**Mycobacterium tuberculosis ppsE – Phenolphthiocerol/phthiocerol polyketide synthase subunit E**

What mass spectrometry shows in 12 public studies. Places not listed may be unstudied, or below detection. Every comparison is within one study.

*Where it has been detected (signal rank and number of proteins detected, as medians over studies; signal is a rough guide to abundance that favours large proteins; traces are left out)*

cultured cells  rank 240 of 2100 (10 studies, middle half 120 to 360)

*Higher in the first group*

zinc-limited vs zinc-replete medium, in Mycobacterium tuberculosis H37Rv cultures in Sauton's medium: 4x (n=3)
corramycin (0.125x MIC, 5 d) vs DMSO, in Mycobacterium tuberculosis H37Ra cells grown in 7H9 medium with OADC: 1.8x (n=4)

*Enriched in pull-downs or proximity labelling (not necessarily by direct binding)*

TB15.3 pull-down vs FLAG control, in anti-FLAG pull-downs from Mycobacterium tuberculosis H37Rv: 2.5x (n=3)